APZ42_011298 (Ubiquitin carboxyl-terminal hydrolase), Daphnia magna [A0A0N8E077]

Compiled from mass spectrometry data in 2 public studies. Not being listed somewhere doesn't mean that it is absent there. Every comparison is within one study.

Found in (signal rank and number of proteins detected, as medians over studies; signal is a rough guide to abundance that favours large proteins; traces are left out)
• whole organism: rank 990 of 2300 (1 study)
• whole body: rank 1400 of 4400 (1 study)
• gut: rank 1600 of 5000 (1 study)